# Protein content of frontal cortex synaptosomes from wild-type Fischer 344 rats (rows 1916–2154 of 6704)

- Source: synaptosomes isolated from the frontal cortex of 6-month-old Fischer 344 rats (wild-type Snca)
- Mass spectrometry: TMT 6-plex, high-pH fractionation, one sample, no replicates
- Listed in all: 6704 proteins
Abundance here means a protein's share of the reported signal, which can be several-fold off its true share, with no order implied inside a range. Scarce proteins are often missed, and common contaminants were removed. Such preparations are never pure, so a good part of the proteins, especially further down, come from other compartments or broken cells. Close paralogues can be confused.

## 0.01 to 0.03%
- A0A0G2JZD1
- A0A0G2KAL9
- Abca5 (Cholesterol transporter ABCA5); annotated in: lysosome and late endosome membrane
- Abcf2 (ATP-binding cassette sub-family F member 2)
- Acaa1a/Acaa1b (3-ketoacyl-CoA thiolase A, peroxisomal); annotated in: peroxisome
- Acads (Short-chain specific acyl-CoA dehydrogenase, mitochondrial); annotated in: mitochondrion
- Acan (Aggrecan core protein); annotated in: secreted and extracellular space
- Acp1 (Low molecular weight phosphotyrosine protein phosphatase); annotated in: cytoplasm
- Acp2 (Lysosomal acid phosphatase); annotated in: lysosome
- Acvr1b (Activin receptor type-1B); annotated in: cell membrane
- Adcy2 (Adenylate cyclase type 2); annotated in: membrane and cell membrane
- Agpat4 (1-acyl-sn-glycerol-3-phosphate acyltransferase delta); annotated in: endoplasmic reticulum
- Agtpbp1 (Cytosolic carboxypeptidase 1)
- Ankrd29 (Ankyrin repeat domain 29)
- Anxa2 (Annexin A2); annotated in: secreted and extracellular space
- Apba1 (Amyloid-beta A4 precursor protein-binding family A member 1); annotated in: cytoplasm and perinuclear region
- Apc (Adenomatous polyposis coli protein); annotated in: cell junction and adherens junction
- Apeh (Acylamino-acid-releasing enzyme); annotated in: cytoplasm
- Apoh (Beta-2-glycoprotein 1); annotated in: secreted
- Arl2 (ADP-ribosylation factor-like protein 2); annotated in: mitochondrion and cytoplasm
- Arl6 (ADP-ribosylation factor-like protein 6)
- Armcx3 (Armadillo repeat-containing X-linked protein 3); annotated in: mitochondrion and cytoplasm
- B1WC88 (UPF0729 protein C18orf32 homolog); annotated in: endoplasmic reticulum and lipid droplet
- Bcat1 (Branched-chain-amino-acid aminotransferase, cytosolic); annotated in: cytoplasm
- Bckdha (2-oxoisovalerate dehydrogenase subunit alpha, mitochondrial); annotated in: mitochondrion
- Blvra (Biliverdin reductase A); annotated in: cytoplasm and cytosol
- Ca4 (Carbonic anhydrase 4); annotated in: cell membrane
- Cacnb3 (Voltage-dependent L-type calcium channel subunit beta-3); annotated in: cytoplasm
- Calb1 (Calbindin)
- Calcoco1 (Calcium-binding and coiled-coil domain-containing protein 1); annotated in: cytoplasm and nucleus
- Camkk1 (Calcium/calmodulin-dependent protein kinase kinase 1); annotated in: cytoplasm and nucleus
- Capns1 (Calpain small subunit 1); annotated in: cytoplasm and cell membrane
- Cc2d1a (Coiled-coil and C2 domain-containing protein 1A); annotated in: cytoplasm and nucleus
- Ccz1 (CCZ1 homolog, vacuolar protein trafficking and biogenesis associated)
- Cd81 (CD81 antigen); annotated in: cell membrane and basolateral cell membrane
- Cd9 (CD9 antigen); annotated in: cell membrane and membrane
- Cfh
- Clcn3 (H(+)/Cl(-) exchange transporter 3); annotated in: lysosome and late endosome membrane
- Cldn11 (Claudin-11); annotated in: cell junction and tight junction
- Clptm1
- Cmpk1 (UMP-CMP kinase); annotated in: nucleus and cytoplasm
- Coa7 (Cytochrome c oxidase assembly factor 7)
- Copg2 (Coatomer subunit gamma-2); annotated in: cytoplasm and cytosol
- Coq8b (Atypical kinase COQ8B, mitochondrial); annotated in: mitochondrion and cytoplasm
- Coro7 (Coronin-7); annotated in: Golgi and cytoplasmic vesicle
- Cpeb4 (Cytoplasmic polyadenylation element binding protein 4)
- Cpne4 (Copine-4)
- Cpne7 (Copine-7); annotated in: cytoplasm and nucleus
- Creld1 (Protein disulfide isomerase Creld1); annotated in: membrane
- Crip2 (Cysteine-rich protein 2)
- Csnk2b (Casein kinase II subunit beta); annotated in: nucleus
- Ctss (Cathepsin S); annotated in: lysosome and secreted
- Cul4a (Cullin-4A)
- Cyth2 (Cytohesin-2); annotated in: cell membrane and cytoplasm
- Daam2 (Dishevelled associated activator of morphogenesis 2)
- Dgkg (Diacylglycerol kinase gamma); annotated in: membrane and cytoplasm
- Dgkq (Diacylglycerol kinase theta); annotated in: cytoplasm and cytosol
- Dhrs7 (Dehydrogenase/reductase 7)
- Diras1 (DIRAS family GTPase 1)
- Dnajb6 (DnaJ homolog subfamily B member 6); annotated in: cytoplasm and perinuclear region
- Dnpep (Aspartyl aminopeptidase)
- Dpp7 (Dipeptidyl peptidase 2); annotated in: lysosome and cytoplasmic vesicle
- Dpp9 (dipeptidyl-peptidase IV)
- Edf1 (Endothelial differentiation-related factor 1); annotated in: cytoplasm and nucleus
- Eps15 (Epidermal growth factor receptor pathway substrate 15)
- Eri3 (ERI1 exoribonuclease family member 3)
- Exd2 (Exonuclease 3'-5' domain-containing protein 2)
- Fam131b (Protein FAM131B)
- Fam171b (Family with sequence similarity 171, member B)
- Fam91a1 (Fam91a1 protein)
- Fgf12 (Fibroblast growth factor 12); annotated in: nucleus
- Fkbp8 (Peptidyl-prolyl cis-trans isomerase FKBP8); annotated in: mitochondrion
- Flad1 (FAD synthase)
- Ftl1/Ripor2 (Ferritin light chain 1); annotated in: cytoplasmic vesicle and autophagosome
- Galc (Galactocerebrosidase)
- Gba (Glucosylceramidase)
- Gbe1 (1,4-alpha-glucan branching enzyme)
- Gdap1 (Ganglioside-induced differentiation-associated protein 1)
- Get3 (ATPase Get3); annotated in: cytoplasm and endoplasmic reticulum
- Glb1 (Beta-galactosidase)
- Glrx2 (Glutaredoxin-2, mitochondrial); annotated in: mitochondrion and nucleus
- GLTP (Glycolipid transfer protein); annotated in: cytoplasm
- Gmfb (Glia maturation factor beta)
- Gorasp2 (Golgi reassembly-stacking protein 2); annotated in: Golgi and endoplasmic reticulum
- Gprasp1 (G-protein coupled receptor-associated sorting protein 1); annotated in: cytoplasm
- Gpx1 (Glutathione peroxidase 1); annotated in: cytoplasm and mitochondrion
- Grid1 (Glutamate receptor ionotropic, delta-1); annotated in: postsynaptic cell membrane
- Grk3 (G protein-coupled receptor kinase 3); annotated in: postsynapse and presynapse
- Gsr (Glutathione reductase); annotated in: mitochondrion and cytoplasm
- Hace1 (E3 ubiquitin-protein ligase HACE1); annotated in: Golgi and cytoplasm
- Hars2 (histidine--tRNA ligase)
- Hcn2 (Potassium/sodium hyperpolarization-activated cyclic nucleotide-gated channel 2); annotated in: cell membrane
- Hectd1 (E3 ubiquitin-protein ligase)
- Hecw1 (HECT-type E3 ubiquitin transferase)
- Herc2 (E3 ubiquitin-protein ligase HERC2)
- Hint1 (Adenosine 5'-monophosphoramidase HINT1); annotated in: cytoplasm and nucleus
- Hip1 (Huntingtin interacting protein 1)
- Hnrnpul2 (Heterogeneous nuclear ribonucleoprotein U-like 2)
- Hp1bp3 (Heterochromatin protein 1-binding protein 3); annotated in: nucleus and chromosome
- Hspa1b/Hspa1a (Heat shock 70 kDa protein 1B); annotated in: cytoplasm and cytoskeleton
- Igbp1 (Immunoglobulin-binding protein 1); annotated in: cytoplasm
- Igsf21 (Immunoglobulin superfamily member 21); annotated in: postsynaptic cell membrane
- Isyna1 (Inositol-3-phosphate synthase 1); annotated in: cytoplasm
- Itgam (Integrin beta 2 alpha subunit)
- Itgb1 (Integrin beta-1); annotated in: cell membrane and cell projection
- Kcna6 (Potassium voltage-gated channel subfamily A member 6); annotated in: cell membrane
- Kiaa0319l (KIAA0319 like)
- Kif1b (Kinesin-like protein KIF1B); annotated in: cytoplasm and cytoskeleton
- Kif28 (Kinesin-like protein KIF28); annotated in: mitochondrion
- Klhl22 (Kelch-like protein 22); annotated in: cytoplasm and cytosol
- Lamp1 (Lysosome-associated membrane glycoprotein 1); annotated in: lysosome and endosome membrane
- Lclat1 (Lysocardiolipin acyltransferase 1)
- Letmd1 (LETM1 domain containing 1)
- Lgi2 (Leucine-rich repeat LGI family, member 2)
- Lrrc59 (Leucine-rich repeat-containing protein 59); annotated in: microsome membrane and endoplasmic reticulum
- Lxn (Latexin); annotated in: cytoplasm
- Magi3 (Membrane-associated guanylate kinase, WW and PDZ domain-containing protein 3); annotated in: cell membrane and cell junction
- Map3k5 (mitogen-activated protein kinase kinase kinase)
- Mark1 (Serine/threonine-protein kinase MARK1); annotated in: cell membrane and cytoplasm
- Mark4 (non-specific serine/threonine protein kinase)
- Matr3 (Matrin-3); annotated in: nucleus
- Mgrn1 (E3 ubiquitin-protein ligase MGRN1); annotated in: cytoplasm and cytosol
- Mpst (3-mercaptopyruvate sulfurtransferase); annotated in: cytoplasm and mitochondrion
- Mras (Ras-related protein M-Ras); annotated in: cell membrane
- Mrpl12 (Large ribosomal subunit protein bL12m)
- Mrpl15 (Mitochondrial ribosomal protein L15)
- Mrps27 (Small ribosomal subunit protein mS27)
- Mrps30 (Mitochondrial ribosomal protein S30)
- Mtfp1
- Mtmr12 (Myotubularin-related protein 12); annotated in: cytoplasm and sarcoplasmic reticulum
- Mtx2 (Metaxin 2)
- Myo1c (Unconventional myosin-Ic); annotated in: cytoplasm and nucleus
- Myo1e (Unconventional myosin-Ie); annotated in: cytoplasm and cytoskeleton
- Nae1 (NEDD8-activating enzyme E1 regulatory subunit); annotated in: cell membrane
- Nav3 (Neuron navigator 3)
- Ndufaf2 (NADH:ubiquinone oxidoreductase complex assembly factor 2)
- Nell2 (Protein kinase C-binding protein NELL2); annotated in: secreted and cytoplasm
- Nfs1 (Cysteine desulfurase); annotated in: mitochondrion and cytoplasm
- Nit2 (Omega-amidase NIT2); annotated in: cytoplasm
- Nploc4 (Nuclear protein localization protein 4 homolog); annotated in: cytoplasm and cytosol
- Nrxn2 (Neurexin-2); annotated in: presynaptic cell membrane
- Nt5c2 (Cytosolic purine 5'-nucleotidase); annotated in: cytoplasm and cytosol
- Ociad1 (OCIA domain-containing protein 1); annotated in: endosome
- Pacsin2 (Protein kinase C and casein kinase substrate in neurons 2 protein); annotated in: cytoplasm and cytoskeleton
- Pbdc1 (Polysaccharide biosynthesis domain containing 1)
- Pcdh17 (Protocadherin 17)
- Pdap1 (28 kDa heat- and acid-stable phosphoprotein)
- Pfas (Phosphoribosylformylglycinamidine synthase)
- Pfdn1 (Prefoldin subunit 1)
- Pfkfb2 (6-phosphofructo-2-kinase/fructose-2,6-bisphosphatase 2)
- Pgam5 (Serine/threonine-protein phosphatase PGAM5, mitochondrial); annotated in: mitochondrion
- Pigs (GPI-anchor transamidase component PIGS); annotated in: endoplasmic reticulum
- Pik3c2a (Phosphatidylinositol 4-phosphate 3-kinase C2 domain-containing subunit alpha)
- Pip4k2c (Phosphatidylinositol 5-phosphate 4-kinase type-2 gamma); annotated in: endoplasmic reticulum and cytoplasm
- Pitpnb (Phosphatidylinositol transfer protein beta isoform); annotated in: Golgi and endoplasmic reticulum
- Pitpnm3 (Membrane-associated phosphatidylinositol transfer protein 3)
- Plekha2
- Plxna2 (Plexin-A2)
- Pmpcb (Mitochondrial-processing peptidase subunit beta); annotated in: mitochondrion
- Ppil1 (Peptidyl-prolyl cis-trans isomerase)
- Ppm1h (Protein phosphatase 1H); annotated in: nucleus and cytoplasm
- Prickle2
- Prkra (Interferon-inducible double-stranded RNA-dependent protein kinase activator A); annotated in: cytoplasm and perinuclear region
- Prpf19 (Pre-mRNA-processing factor 19); annotated in: nucleus and nucleoplasm
- Prpsap1 (Phosphoribosyl pyrophosphate synthase-associated protein 1)
- Psma5 (Proteasome subunit alpha type-5); annotated in: cytoplasm and nucleus
- Ptpn4 (Tyrosine-protein phosphatase non-receptor type)
- Ptpn9 (Tyrosine-protein phosphatase non-receptor type 9); annotated in: cytoplasm
- Ptprg (Protein-tyrosine-phosphatase)
- Ptprt (Protein-tyrosine-phosphatase)
- Rabgef1 (Rabgef1 protein)
- Rabl6 (RAB, member RAS oncogene family-like 6)
- Ranbp2 (E3 SUMO-protein ligase RanBP2)
- Rapgef1 (CRK SH3-binding GNRP)
- Rasa2 (Ras GTPase-activating protein 2); annotated in: cell membrane
- Rdh14 (Retinol dehydrogenase 14)
- Reps1 (RALBP1 associated Eps domain containing 1)
- Rexo2 (Oligoribonuclease, mitochondrial); annotated in: mitochondrion and cytoplasm
- Rheb (GTP-binding protein Rheb); annotated in: endomembrane system and lysosome
- Rpl14 (Large ribosomal subunit protein eL14); annotated in: cytoplasm
- Rpl15 (Large ribosomal subunit protein eL15); annotated in: cytoplasm
- Rpl18a (Large ribosomal subunit protein eL20); annotated in: cytoplasm
- Rpl23 (Large ribosomal subunit protein uL14); annotated in: cytoplasm
- Rpl23a (Large ribosomal subunit protein uL23); annotated in: cytoplasm and nucleus
- Rpl26 (Large ribosomal subunit protein uL24); annotated in: cytoplasm
- Rpl27a (Large ribosomal subunit protein uL15); annotated in: cytoplasm
- Rpl35 (Large ribosomal subunit protein uL29); annotated in: cytoplasm
- Rpl35a (Large ribosomal subunit protein eL33); annotated in: cytoplasm
- Rps6 (Small ribosomal subunit protein eS6); annotated in: cytoplasm and nucleus
- Rps7 (Small ribosomal subunit protein eS7); annotated in: cytoplasm and cytoskeleton
- Sar1a (small monomeric GTPase)
- Sbds (Ribosome maturation protein SBDS); annotated in: cytoplasm and nucleus
- Scamp3 (Secretory carrier-associated membrane protein)
- Scfd1 (Sec1 family domain-containing protein 1); annotated in: cytoplasm and endoplasmic reticulum
- Scfd2 (Sec1 family domain containing 2)
- Sel1l (Protein sel-1 homolog 1); annotated in: endoplasmic reticulum
- Serpina1 (Alpha-1-antiproteinase); annotated in: secreted
- Sf3b1 (Splicing factor 3B subunit 1)
- Sidt1 (SID1 transmembrane family member 1); annotated in: membrane
- Skic8 (Superkiller complex protein 8); annotated in: nucleus and cytoplasm
- Slc16a1 (Monocarboxylate transporter 1); annotated in: cell membrane and basolateral cell membrane
- Slc25a46 (Mitochondrial outer membrane protein SLC25A46); annotated in: mitochondrion
- Slc38a1 (Sodium-coupled neutral amino acid symporter 1); annotated in: cell membrane
- Snx12 (Sorting nexin 12)
- Sord (Sorbitol dehydrogenase); annotated in: mitochondrion and cell projection
- Spr (Sepiapterin reductase); annotated in: cytoplasm
- Stambp (STAM-binding protein); annotated in: nucleus and membrane
- Strn4 (Strn4 protein)
- Stxbp6 (Syntaxin-binding protein 6)
- Sult4a1 (Sulfotransferase 4A1); annotated in: cytoplasm
- Sv2c (Synaptic vesicle glycoprotein 2C); annotated in: cytoplasmic vesicle and secretory vesicle
- Tbc1d17
- Tex2 (Testis expressed 2)
- Them6 (Protein THEM6); annotated in: secreted
- Tiam1
- Tkfc (Triokinase/FMN cyclase)
- Tmem63b (Transmembrane protein 63B)
- Tmx2 (Thioredoxin-related transmembrane protein 2); annotated in: endoplasmic reticulum and mitochondrion
- Tnc (Tenascin)
- Tnks1bp1 (Tankyrase 1 binding protein 1)
- Tom1l2 (Target of myb1 like 2 membrane trafficking protein)
- Trappc12 (Trafficking protein particle complex subunit 12)
- Trim28 (Transcription intermediary factor 1-beta); annotated in: nucleus
- Tuba8 (Tubulin alpha-8 chain); annotated in: cytoplasm and cytoskeleton
- Tubgcp2
- Txn2 (Thioredoxin, mitochondrial); annotated in: mitochondrion
- Txnrd2 (Thioredoxin reductase 2, mitochondrial); annotated in: mitochondrion
- Uba3 (NEDD8-activating enzyme E1 catalytic subunit)
- Ubash3b
- Ube2v1 (Ubiquitin conjugating enzyme E2 V1)
- Ube4b (Ubiquitin conjugation factor E4)
- Umps
- Usp47 (Ubiquitin carboxyl-terminal hydrolase)
- Utrn (Utrophin); annotated in: postsynaptic cell membrane and cytoplasm
- Vps16
- Xrn1 (5'-3' exoribonuclease 1)
- Ythdc2
- Ywhab (14-3-3 protein beta/alpha); annotated in: cytoplasm and melanosome
- Zmpste24 (CAAX prenyl protease)